Mus musculus Pfdn4 Prefoldin subunit 4

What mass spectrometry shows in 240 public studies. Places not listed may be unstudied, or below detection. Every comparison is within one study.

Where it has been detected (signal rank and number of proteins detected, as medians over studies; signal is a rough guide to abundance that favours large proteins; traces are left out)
  mini-oocytes | rank 210 of 6000 (1 study)
  full-grown oocytes | rank 300 of 4200 (1 study)
  Hepa 1-6 cells | rank 620 of 4500 (1 study)
  mast cells | rank 850 of 6600 (1 study)
  pancreatic cancer cells | rank 980 of 7100 (1 study)
  peritoneal macrophages | rank 990 of 6800 (1 study)
  KPK cells | rank 810 of 3700 (1 study)
  pluripotent stem cells | rank 1200 of 7000 (1 study)
  embryonic cerebral cortex | rank 1100 of 6200 (2 studies, 840 to 1400)
  iKras PDAC cells | rank 1100 of 5100 (1 study)
  cortical cultures | rank 850 of 2700 (2 studies, 360 to 1300)
  Renca cells | rank 540 of 920 (1 study)
  morula | rank 1000 of 3300 (1 study)
  hippocampal neurons | rank 1600 of 8000 (1 study)
  CGR8 cells | rank 1400 of 6000 (1 study)
  microglia | rank 1500 of 6300 (3 studies, 1300 to 2600)
  kidney abscess (Mus musculus with Staphylococcus aureus) | rank 900 of 2100 (1 study)
  abscess interface (Mus musculus with Staphylococcus aureus) | rank 940 of 2200 (1 study)
  astrocytes | rank 1600 of 6200 (1 study)
  BV-2 cells | rank 1300 of 4300 (4 studies, 550 to 1900)
  embryo | rank 1600 of 5700 (1 study)
  Hoxb8-derived macrophages | rank 1400 of 4300 (1 study)
  olfactory bulb | rank 1300 of 3600 (3 studies, 1200 to 1900)
  Pfa1 cells | rank 1300 of 4100 (1 study)
  neocortex | rank 1500 of 5100 (1 study)
  cortical cultures (Mus musculus with Human alphaherpesvirus 1) | rank 1400 of 4100 (1 study)
  oocytes | rank 910 of 1800 (4 studies, 770 to 2200)
  hepatoma cells | rank 2100 of 8600 (1 study)
  kidney cortex | rank 950 of 1800 (1 study)
  neural progenitor cells | rank 740 of 1100 (1 study)
  cerebellum | rank 1800 of 6300 (4 studies, 1500 to 2400)
  embryonic fibroblasts | rank 1800 of 6400 (10 studies, middle half 1600 to 2400)
  NCU10K cells | rank 1400 of 3600 (1 study)
  hematopoietic progenitor cells | rank 2000 of 6600 (1 study)
  immortalized macrophages | rank 1100 of 1900 (1 study)
  head | rank 1900 of 5800 (1 study)
  cultured microglia | rank 2100 of 7000 (1 study)
  retinal progenitor cells | rank 1700 of 4700 (1 study)
  KP-1 cells | rank 1500 of 3600 (1 study)
  cortex | rank 1600 of 4200 (3 studies, 1100 to 2300)
  pre-B cells | rank 1400 of 3100 (1 study)
  intestine | rank 2300 of 7600 (3 studies, 1200 to 3100)
  spleen T cells | rank 1500 of 3300 (1 study)
  CD4+ T cells | rank 2200 of 7100 (5 studies, 1000 to 4000)
  skeletal muscle | rank 1500 of 3200 (6 studies, 1200 to 2500)
  lung fibroblasts | rank 2200 of 7100 (1 study)
  pancreatic islets | rank 2000 of 5900 (3 studies, 1300 to 4500)
  striatum | rank 2000 of 5600 (4 studies, 960 to 3100)
  embryonic stem cells | rank 1900 of 4900 (14 studies, middle half 1400 to 2500)
  spinal cord stem cell cultures | rank 1900 of 4900 (1 study)
  posterior presomitic mesoderm | rank 2300 of 7400 (1 study)
  spinal cord neural stem cells | rank 2000 of 5400 (1 study)
  heart | rank 1900 of 4600 (12 studies, middle half 1600 to 3000)
  CT26 cells | rank 1300 of 2100 (1 study)
  cerebral cortex | rank 2200 of 6300 (7 studies, 1900 to 4300)
  CD8+ T cells | rank 2400 of 6800 (7 studies, 560 to 4400)
  lens fiber cells | rank 1400 of 2400 (1 study)
  MH22a cells | rank 2300 of 6300 (1 study)
  NSC-34 cells | rank 2300 of 6300 (1 study)
  somites | rank 2600 of 7500 (1 study)
  immortalized bone marrow-derived macrophages | rank 1700 of 3200 (2 studies, 1400 to 1900)
  hippocampus | rank 2300 of 6200 (16 studies, middle half 1500 to 2600)
  cultured hippocampal neurons | rank 2000 of 4400 (1 study)
  MIN6 cells | rank 2700 of 8300 (1 study)
  gastruloids | rank 2100 of 5000 (1 study)
  blood progenitor cells | rank 2700 of 8300 (1 study)
  anterior presomitic mesoderm | rank 2700 of 7500 (1 study)
  bEnd.3 cells | rank 2300 of 5600 (1 study)
  peritoneal exudate cells | rank 2100 of 4700 (1 study)
  gastrocnemius muscle | rank 2100 of 4700 (2 studies, 2000 to 2200)
  bone marrow-derived macrophages | rank 2500 of 6200 (3 studies, 2200 to 2500)
  cytotoxic T cells | rank 2500 of 6300 (4 studies, 2000 to 3000)
  aorta | rank 2200 of 4600 (2 studies, 1700 to 2600)
  LM3 cells | rank 2500 of 5800 (1 study)
  tail tendon | rank 1600 of 2300 (1 study)
  brain | rank 2500 of 6000 (17 studies, middle half 2200 to 3100)
  spleen | rank 2900 of 7900 (4 studies, 1800 to 4100)
  retina | rank 2200 of 4500 (3 studies, 1400 to 3200)
  skin | rank 1700 of 2700 (3 studies, 1600 to 4600)
  skin fibroblasts | rank 2500 of 5400 (1 study)
  marginal zone B cells | rank 2400 of 4900 (1 study)
  splenic marginal zone B cells | rank 2400 of 4900 (1 study)
  Ba/F3 cells | rank 2600 of 5700 (1 study)
  femur | rank 2800 of 6200 (1 study)
  ileum | rank 2200 of 3800 (2 studies, 640 to 3700)
  gonadal white adipocytes | rank 3100 of 7600 (1 study)
  cortical neurons | rank 3000 of 7300 (2 studies, 1200 to 4900)
  kidney medullary cells | rank 2300 of 4200 (1 study)
  back skin | rank 2100 of 3600 (1 study)
  rectus femoris muscle | rank 1800 of 2700 (1 study)
  spinal cord | rank 2000 of 3300 (1 study)
  B cells | rank 2800 of 6000 (1 study)
  primary myoblasts | rank 2900 of 6000 (1 study)
  induced regulatory T cells | rank 2300 of 3800 (1 study)
  stomach | rank 3300 of 8000 (2 studies, 2400 to 4200)
  colon | rank 3200 of 7500 (1 study)
  pancreatic epithelial cells | rank 2800 of 5400 (1 study)
  peritoneal mast cells | rank 2600 of 4700 (1 study)
  activated B cells | rank 3400 of 7800 (2 studies, 2300 to 4500)
  spleen B cells | rank 2800 of 5300 (1 study)
  cancer-associated fibroblasts | rank 2900 of 5500 (1 study)
  brain endothelial cells | rank 2900 of 5500 (3 studies, 2900 to 3800)
  pancreas | rank 2900 of 5300 (2 studies, 1200 to 4500)
  glomerulus | rank 3400 of 7400 (2 studies, 1800 to 5000)
  nucleus accumbens | rank 2900 of 5400 (1 study)
  cortico-hippocampal neurons | rank 2500 of 4000 (1 study)
  forearm bone | rank 3200 of 6400 (1 study)
  liver | rank 3300 of 6500 (19 studies, middle half 2500 to 4200)
  fibroblasts | rank 3300 of 6400 (2 studies, 2300 to 4200)
  Th2 cells | rank 3500 of 7200 (2 studies, 2900 to 4100)
  left ventricle | rank 2900 of 4800 (1 study)
  lung | rank 3500 of 7100 (6 studies, 1200 to 3900)
  splenic red pulp macrophages | rank 3400 of 6400 (1 study)
  proximal colon | rank 3300 of 5900 (1 study)
  right ventricle | rank 3100 of 5000 (2 studies, 2700 to 3400)
  thalamus | rank 4100 of 8800 (1 study)
  N9 microglia | rank 3500 of 6300 (1 study)
  IMG microglial cells | rank 4000 of 7700 (2 studies, 3400 to 4600)
  kidney | rank 3900 of 7300 (6 studies, 2300 to 6800)
  distal colon | rank 3600 of 6000 (1 study)
  glomeruli | rank 4600 of 9700 (1 study)
  intestinal epithelial cells | rank 4000 of 7300 (1 study)
  cortical astrocytes | rank 3800 of 6500 (1 study)
  AML cells | rank 3600 of 5600 (1 study)
  preosteoclasts | rank 3600 of 5600 (1 study)
  forebrain | rank 4200 of 7600 (1 study)
  pelvis | rank 3900 of 6100 (1 study)
  kidney glomerulus | rank 4900 of 8800 (1 study)
  kidney tubules | rank 4500 of 6600 (1 study)
  lymph node T cells | rank 4800 of 7000 (1 study)

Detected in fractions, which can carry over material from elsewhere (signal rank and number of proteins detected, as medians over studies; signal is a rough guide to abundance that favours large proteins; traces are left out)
  iKras PDAC cells, OOPS organic phase | rank 290 of 2600 (1 study)
  cortical neuron soma, soma | rank 1200 of 5800 (1 study)
  E0771 LM2 cells, plasma membrane | rank 980 of 3300 (1 study)
  mesothelial cells, cytosol | rank 1100 of 4200 (1 study)
  MH-S cells, extracellular vesicles | rank 1200 of 4300 (1 study)
  gonadal white adipocytes, culture medium | rank 1600 of 6900 (1 study)
  striatum, synaptosomes | rank 2100 of 7800 (1 study)

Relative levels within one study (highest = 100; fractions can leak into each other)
  BV-2 cells 100, microglia 29, cultured microglia 17
  septum 100, tectum 80, striatum 78, hippocampus 63, down to cerebellum 46

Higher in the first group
  activated vs naive [primary B cells from mouse lymph nodes]: 1.9-fold (n=3)
  anti-IgM (40 h) vs naive [B cells purified from lymph nodes of adult C57BL/6 mice]: 2.5-fold (n=3)
  anti-IgM + anti-CD40 (40 h) vs naive [B cells purified from lymph nodes of adult C57BL/6 mice]: 2.5-fold (n=3)
  anti-IgM + anti-CD40 + IL-4 (40 h) vs naive [B cells purified from lymph nodes of adult C57BL/6 mice]: 2-fold (n=3)
  day 3 vs day 0 of reprogramming, CYLD-deficient [mouse embryonic fibroblasts and early iPSC colonies during reprogramming with Yamanaka factors]: 2.4-fold (n=3)
  epiblast-like cells (48 h differentiation) vs naive embryonic stem cells, both wild type [epiblast-like cells differentiated for 48 h from mouse J1 embryonic stem cells vs naive mouse J1 embryonic stem cells cultured in 2i/LIF]: 1.6-fold (n=3)
  medium from Atg7 knockout adipocytes vs medium from wild type adipocytes, both on high-fat diet [medium conditioned for 24 h by gonadal white adipose tissue adipocytes from high-fat-diet-fed mice]: 1.7-fold (n=4)
  wild-type Citrobacter rodentium infection vs uninfected [intestinal epithelial cells isolated from the colon of mice]: 1.3-fold (n=2)
  hepatocyte Tsc1 knockout with RagA GTP vs wild type [livers of adult female mice after 24 h fasting]: 1.4-fold (n=4)
  IL-4 vs untreated [cultured primary mouse mast cells]: 1.7-fold (n=4)
  IgE and IL-4 vs untreated [cultured primary mouse mast cells]: 1.7-fold (n=4)
  IL-4 and IL-33 vs untreated [cultured primary mouse mast cells]: 1.7-fold (n=4)
  Psmb7 knockout vs ROSA control knockout, both stimulated with LPS [RAW264.7-Dox-Cas9 mouse macrophage cells with Cas9 induced by doxycycline]: 2.3-fold (n=3)

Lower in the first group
  LPS vs untreated, in ROSA control knockout cells [RAW264.7-Dox-Cas9 mouse macrophage cells with Cas9 induced by doxycycline]: 3-fold (n=3)
  fluvastatin pre-treatment vs none, both LPS + IL-4 in normal medium [splenic B cells from adult C57BL/6J mice]: 2.3-fold (n=4)

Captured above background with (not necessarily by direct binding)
  wild-type bait pull-down vs control pull-down [affinity pull-downs from cultured mouse cells]: 3-fold (n=3)
  anti-ARGLU1 pull-down vs IgG, both vehicle-treated [RIME antibody pull-downs from mouse Neuro-2a cells]: 5.3-fold (n=2)

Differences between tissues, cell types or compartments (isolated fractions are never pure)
  brain capillary fraction vs whole brain lysate [Mus musculus]: 2.5-fold lower (n=4)
  isolated brain endothelial cells vs full brain tissue [Mus musculus]: 2.6-fold lower (n=4)
  kidney vs liver, ZT4 [Mus musculus nuclear extract]: 1.8-fold higher (n=3)

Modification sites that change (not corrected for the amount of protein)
  S125 phosphorylation (Q3UWL8): Ybx1 shRNA knockdown vs non-targeting shRNA [mouse Ba/F3 pro-B cells expressing JAK2 V617F]: 1.9-fold higher (n=4)